## Glycine max LOC100808771 D-3-phosphoglycerate dehydrogenase [I1NFX7]

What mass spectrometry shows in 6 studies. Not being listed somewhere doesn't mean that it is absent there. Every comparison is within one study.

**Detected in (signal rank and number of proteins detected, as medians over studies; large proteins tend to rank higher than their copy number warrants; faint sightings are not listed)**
• leaf [rank 1000 of 7200 (1 study)]
• root [rank 910 of 5500 (1 study)]
• miso (microbial community with Glycine max) [rank 510 of 1200 (1 study)]
• tofu [rank 610 of 1300 (1 study)]
• alternative protein food [rank 1200 of 4300 (1 study)]
• radicle [rank 1100 of 3100 (1 study)]
• seed [rank 2300 of 3500 (1 study)]